**Bordetella pertussis gshB, Glutathione synthetase**

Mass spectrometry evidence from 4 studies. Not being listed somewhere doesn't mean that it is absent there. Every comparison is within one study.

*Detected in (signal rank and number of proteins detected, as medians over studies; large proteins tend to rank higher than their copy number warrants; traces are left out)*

- cultured cells: #480 of 1500 (4 studies, 450 to 520)

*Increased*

- Bordetella pertussis Tohama I cultured in Steiner-Scholte medium | iron-depleted vs iron-replete medium, hfq mutant | 2.3-fold (n=4)

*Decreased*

- Bordetella pertussis Tohama I cultured in Steiner-Scholte medium | hfq deletion vs wild type, both in iron-replete medium | 2.9-fold (n=4)
- Bordetella pertussis Tohama I cultured in Steiner-Scholte medium | iron-depleted vs iron-replete medium, wild type | 2-fold (n=4)